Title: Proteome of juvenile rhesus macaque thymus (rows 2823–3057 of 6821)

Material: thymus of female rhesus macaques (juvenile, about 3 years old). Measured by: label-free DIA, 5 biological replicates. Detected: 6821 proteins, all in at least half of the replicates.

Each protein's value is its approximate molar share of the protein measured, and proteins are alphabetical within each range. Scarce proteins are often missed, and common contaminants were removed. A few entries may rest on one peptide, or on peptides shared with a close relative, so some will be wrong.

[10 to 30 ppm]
A0A1D5Q1C8
A0A1D5Q1W7
A0A1D5Q2E5
A0A1D5Q647
A0A1D5Q7E8
A0A1D5Q845
A0A1D5Q851
A0A1D5Q9F0
A0A1D5QCP1
A0A1D5QE57
A0A1D5QG31
A0A1D5QIF2
A0A1D5QIQ0
A0A1D5QKE5
A0A1D5QKM8
A0A1D5QL47
A0A1D5QPW9
A0A1D5QQL7
A0A1D5QSQ9
A0A1D5QXU6
A0A1D5R120
A0A1D5R143
A0A1D5R1D9
A0A1D5R6Q4
A0A1D5RCC9
A0A1D5RCY5
A0A1D5RGM3
A0A1D5RH88
A0A1D5RIY4
A0A1D5RKD8
AAAS Aladin [F7HT73]
ABCB7 Iron-sulfur clusters transporter ABCB7, mitochondrial [F6RUB1]
ABCF2 ATP binding cassette subfamily F member 2 [F7H1X2]
ABR Active breakpoint cluster region-related protein [F6Y9W7]
ADISSP Adipose-secreted signaling protein [F7HNY8]
AFM Afamin [F7HAH7]
AGFG1 Arf-GAP domain and FG repeat-containing protein 1 [A0A1D5Q2I2]
AGO2 Protein argonaute-2 [A0A1D5QH79]
AHCTF1 AT-hook containing transcription factor 1 [F7FYF6]
AKT2 non-specific serine/threonine protein kinase [F6QE96]
APOC1B Apolipoprotein C-I, basic form [H9FNA4]
ARHGAP15 Rho GTPase-activating protein 15 [F7H6M3]
ARL6IP6 ADP-ribosylation factor-like protein 6-interacting protein 6 [F7EB25]
ARPC1B Actin-related protein 2/3 complex subunit [F6PVY4]
ARRB2 Beta-arrestin-2 [F6UHL5]
ATAD2B ATPase family AAA domain containing 2B [F7H0N5]
ATP2B1 Calcium-transporting ATPase [F7E3S4]
ATP2B4 Calcium-transporting ATPase [F7HU61]
ATXN3 ubiquitinyl hydrolase 1 [A0A1D5QJ89]
B6CJX9
BABAM2 BRISC and BRCA1-A complex member 2 [F7BAG5]
BCL2L13 BCL2 like 13 [A0A1D5Q3M3]
BRD3 Bromodomain containing 3 [F7G2U9]
C12orf23 Transmembrane protein 263 [F6WHZ2]
C14orf169 Bifunctional lysine-specific demethylase and histidyl-hydroxylase [H9ZDL1]
CASP1 Caspase-1 isoform alpha [H9F2A6]
CCDC22 Coiled-coil domain-containing protein 22 [F7FCZ3]
CD46 Membrane cofactor protein [F7DT60]
CFAP20 Cilia and flagella associated protein 20 [F7BVN4]
CHERP Calcium homeostasis endoplasmic reticulum protein [F7GVS3]
CHMP2A Charged multivesicular body protein 2A [F7HNZ9]
CIAPIN1 Anamorsin [H9FXF1]
CLPTM1L Lipid scramblase CLPTM1L [F7CT38]
CNOT10 CCR4-NOT transcription complex subunit 10 [I0FLB2]
COA1 Cytochrome c oxidase assembly factor 1 [F6RAG8]
COMMD1 COMM domain-containing protein 1 [A0A1D5R2B5]
COPG2 Coatomer subunit gamma [A0A1D5QXL9]
CPSF2 Cleavage and polyadenylation specificity factor subunit 2 [F6YTM3]
CRABP1 Cellular retinoic acid binding protein 1 [F7HEV1]
CREBBP histone acetyltransferase [F6RRA8]
CSTF3 Cleavage stimulation factor subunit 3 [F7GX05]
CTSA Carboxypeptidase [A0A1D5QXD6]
CUL1 Cullin 1 [F6UKV3]
CUL3 Cullin-3 [F6R900]
DCTN3 Dynactin subunit 3 [F7HC42]
DDAH1 Dimethylarginine dimethylaminohydrolase 1 [F7HB67]
DEF6 IRF4-binding protein [F7HI17]
DHX16 Pre-mRNA-splicing factor ATP-dependent RNA helicase DHX16 [Q5TM65]
DHX35 Probable ATP-dependent RNA helicase DHX35 [H9F8F5]
DNAJC11 DnaJ heat shock protein family (Hsp40) member C11 [F6RU29]
DUSP23 Dual specificity protein phosphatase 23 [F7HEX0]
EBNA1BP2 rRNA-processing protein EBP2 [F7H747]
EGK_02462 Endoplasmic reticulum-Golgi intermediate compartment protein [G7N4Z1]
EGK_02797 tRNA (uracil-5-)-methyltransferase homolog A [G7N399]
EGK_02840 Ig-like domain-containing protein [G7N3C9]
EGK_03272 Tapasin-related protein [G7N5M2]
EGK_03970 Acyl-CoA synthetase short-chain family member 3, mitochondrial [G7N7R5]
EGK_04169 Glycolipid transfer protein [G7N5F7]
EGK_05698 PH and SEC7 domain-containing protein 4 [G7NAY9]
EGK_06651 Arf-GAP with Rho-GAP domain, ANK repeat and PH domain-containing protein 1 [G7NE94]
EGK_07189 Protein transport protein sec16 [G7NF70]
EGK_07324 Lipocalin/cytosolic fatty-acid binding domain-containing protein [G7NFT2]
EGK_10000 Thyroid receptor-interacting protein 10 [G7NML9]
EGK_10923 Napsin-A [G7NLR4]
EGK_13396 Cytochrome c oxidase assembly protein COX19 [G7MNE4]
EGK_14548 Histone H2B [G7MR25]
EGK_16258 Aspartylglucosaminidase [G7MSC8]
EGK_17837 RecQ-like DNA helicase BLM [G7MVY7]
EGK_17842 Protein unc-45 homolog A [G7MVZ2]
EGK_19207 NudC domain-containing protein 1 [G7MZY7]
EGK_19348 Epiplakin [G7N0A0]
EGK_19911 Retinol-binding protein 4 [G7N2L0]
EGK_20189 Serine/threonine-protein kinase 32A [G7N1F1]
EGK_20418 [histone H3]-trimethyl-L-lysine(27) demethylase [G7NT24]
ELMO2 Engulfment and cell motility 2 [F7FUN1]
EMC1 ER membrane protein complex subunit 1 [F7HK17]
EMILIN2 EMILIN-2 [F6UKQ5]
EPM2AIP1 EPM2A interacting protein 1 [A0A1D5QGL5]
ERICH4 2-oxoisovalerate dehydrogenase subunit alpha [F6Z1E5]
EXOSC5 Exosome complex component RRP46 [F7CTF5]
F6V585
F6XLX1
F6Y5F5
F6ZD87 Interferon-induced transmembrane protein 3
F6ZZM5
F7AS65
F7FLB4
F7GXY5
F7HET5
F7HF53
FAM169A Family with sequence similarity 169 member A [G7MUR4]
FBLN5 Fibulin-5 [A0A1D5RJX9]
FERMT2 Fermitin family homolog 2 isoform 2 [G7MXX4]
FLAD1 FAD synthase [F6VZZ3]
G7N6T5
GAPVD1 GTPase-activating protein and VPS9 domain-containing protein 1 [F6TBD5]
GCLM Glutamate--cysteine ligase regulatory subunit [F6RLS0]
GFPT1 Glutamine--fructose-6-phosphate aminotransferase [isomerizing] 1 [F6TDC4]
GIGYF2 GRB10 interacting GYF protein 2 [F6PUP5]
GPHN Gephyrin [H9FNK4]
GTF2A2 Transcription initiation factor IIA subunit 2 [A0A1D5QF26]
H9FN79
H9H4Y2 Immunoglobulin heavy constant epsilon
HIP1R Huntingtin-interacting protein 1-related protein [F6VW84]
HMGCL Hydroxymethylglutaryl-CoA lyase, mitochondrial [H9Z8B6]
HOOK3 Protein Hook homolog 3 [F7GTC3]
HSPA13 Heat shock 70 kDa protein 13 [F7GMR0]
IFI16 Interferon gamma inducible protein 16 [F7HER7]
IL6ST Interleukin-6 receptor subunit beta [F7FX97]
IWS1 Protein IWS1 homolog [A0A1D5QAM6]
KTN1 Kinectin isoform a [H9FU99]
LARS2 leucine--tRNA ligase [G7MIU9]
LDHD Probable D-lactate dehydrogenase, mitochondrial [F7HT65]
LOC715687 Phosphoserine phosphatase [A0A1D5Q3B0]
MANBA Beta-mannosidase [A0A1D5Q7K9]
MAPK8 Stress-activated protein kinase JNK [F6ZKC0]
ME3 Malic enzyme [H9FP20]
MIEN1 Migration and invasion enhancer 1 [F7D6V1]
MRPL15 Large ribosomal subunit protein uL15m [G7MZC9]
MRPL18 Large ribosomal subunit protein uL18m [F7DDE3]
MRPL24 Large ribosomal subunit protein uL24m [F7HPI2]
MTF2 Metal response element binding transcription factor 2 [F7CTR3]
MYO1B Unconventional myosin-Ib [A0A1D5RKX1]
NAA16 N-alpha-acetyltransferase 16, NatA auxiliary subunit [F7A1F8]
NACC1 Nucleus accumbens associated 1 [H9EU72]
NAXD ATP-dependent (S)-NAD(P)H-hydrate dehydratase [A0A1I7Q469]
NCAPD2 Condensin complex subunit 1 [F6ZY62]
NCAPG Non-SMC condensin I complex subunit G [F7EKU1]
NCAPH Condensin complex subunit 2 [H9Z717]
NCEH1 Neutral cholesterol ester hydrolase 1 [F6PMM4]
NRF1 Nuclear respiratory factor 1 [A0A1D5QDT6]
NUB1 NEDD8 ultimate buster 1 [F7H5E5]
NUBP2 NUBP iron-sulfur cluster assembly factor 2, cytosolic [A0A1D5RG49]
NUMA1 Nuclear mitotic apparatus protein 1 [F7EE62]
NUP155 Nuclear pore complex protein Nup155 [A0A1D5QL31]
NUP37 Nucleoporin Nup37 [F7FLP6]
OAS3 2'-5'-oligoadenylate synthase 3 [A0A1D5Q3B6]
PAG1 Phosphoprotein associated with glycosphingolipid-enriched microdomains 1 [G7MZM4]
PARP10 Poly [ADP-ribose] polymerase [G7N0A2]
PCID2 PCI domain-containing protein 2 [F6QNI0]
PDXP Chronophin [H9ZBG9]
PELP1 Proline, glutamate and leucine rich protein 1 [F6QPZ9]
PHF2 Lysine-specific demethylase PHF2 [H9FVT7]
PHF23 PHD finger protein 23 [F7D0J7]
PHF6 PHD finger protein 6 [F7HLJ3]
PLA2G15 Lysosomal phospholipase A and acyltransferase [A0A1D5RAG6]
PLEKHF2 Pleckstrin homology domain-containing family F member 2 [F7ASZ1]
PLRG1 Pleiotropic regulator 1 [F6UZN9]
PMPCA Mitochondrial-processing peptidase subunit alpha [F7DRX8]
POLD2 DNA polymerase delta subunit 2 [F6PLY1]
PPP1R8 Nuclear inhibitor of protein phosphatase 1 [F7E1T5]
PPP2R5A Serine/threonine-protein phosphatase 2A 56 kDa regulatory subunit [A0A1D5Q6M6]
PRKAA1 5'-AMP-activated protein kinase catalytic subunit alpha-1 [F7HR71]
PRKAR2B Protein kinase cAMP-dependent type II regulatory subunit beta [F6Q503]
PRP4K Serine/threonine-protein kinase PRP4 homolog [H9G1E3]
PRRC2A Protein PRRC2A [I0FV28]
PRRC2C Proline rich coiled-coil 2C [F7GKV3]
PSME4 Proteasome activator subunit 4 [A0A1D5QFR6]
PSMG4 Proteasome assembly chaperone 4 [F7GQN6]
PTPN2 Tyrosine-protein phosphatase non-receptor type [H9EUC7]
PTPRA Receptor-type tyrosine-protein phosphatase alpha [F6TLA3]
PYCR2 Pyrroline-5-carboxylate reductase [F7GP60]
RFC3 Replication factor C subunit 3 [F7E8F3]
RHEB GTP-binding protein Rheb [F7H5C5]
RHOB Rho-related GTP-binding protein RhoB [G7N9H0]
RING1 E3 ubiquitin-protein ligase RING1 [F7H862]
RIOX1 Bifunctional lysine-specific demethylase and histidyl-hydroxylase [F6YUZ8]
RNASEH2B Ribonuclease H2 subunit B [H9FZT2]
RNF114 E3 ubiquitin-protein ligase RNF114 [F6RK58]
RNF34 E3 ubiquitin-protein ligase RNF34 [A0A1D5R1K1]
RP2 Protein XRP2 [G7NT32]
RTN4IP1 NAD(P)H oxidoreductase RTN4IP1, mitochondrial [G7MQ06]
RUNX1 Runt-related transcription factor [H9YWG8]
SCRN2 Secernin-2 [F6VNV1]
SEC24B SEC24 homolog B, COPII coat complex component [A0A1D5QK29]
SEPTIN11 Septin [A0A1D5QBP6]
SF3B5 Splicing factor 3B subunit 5 [F6X220]
SKIC8 Superkiller complex protein 8 [F7DDS1]
SLC25A13 Electrogenic aspartate/glutamate antiporter SLC25A13, mitochondrial [A0A1D5QP46]
SLC29A1 Heat shock protein 90 alpha family class B member 1 [F7GST2]
SMYD5 Protein-lysine N-trimethyltransferase SMYD5 [F7FKQ3]
SORBS3 Vinexin [F7BB11]
SPOCK2 Testican-2 [A0A1D5QIB9]
STX4 Syntaxin-4 [G7NQX9]
SURF4 Surfeit locus protein 4 [F6Z001]
TAP1 Antigen peptide transporter 1 [H9ZCW0]
TFCP2 Transcription factor CP2 [F7HLY3]
THEMIS Thymocyte selection associated [F7FZ66]
TIMM44 Mitochondrial import inner membrane translocase subunit TIM44 [F7HS29]
TMEM70 Transmembrane protein 70 [F6VNP9]
TNPO2 Transportin 2 [F6U5E9]
TNPO3 Transportin-3 [A0A1D5Q969]
TOLLIP Toll-interacting protein [A0A1D5RG89]
TSSC4 U5 small nuclear ribonucleoprotein TSSC4 [F6Q7U7]
TXNRD2 thioredoxin-disulfide reductase (NADPH) [F6Q9R7]
TYMS Thymidylate synthase [F6ZR77]
UBR3 E3 ubiquitin-protein ligase [F7GM61]
UTRN Utrophin [F6R0R2]
VWA5A von Willebrand factor A domain-containing protein 5A [G7NCN9]
WDR33 pre-mRNA 3' end processing protein WDR33 [F6SBK9]
YTHDC1 YTH domain-containing family protein [A0A1D5QQM9]
ZMPSTE24 CAAX prenyl protease [A0A1D5Q518]
ZMYM3 Zinc finger MYM-type containing 3 [F6UBU8]
ZNF786 Zinc finger protein 786 [A0A1D5QL89]
ZPR1 Zinc finger protein ZPR1 [F6WX57]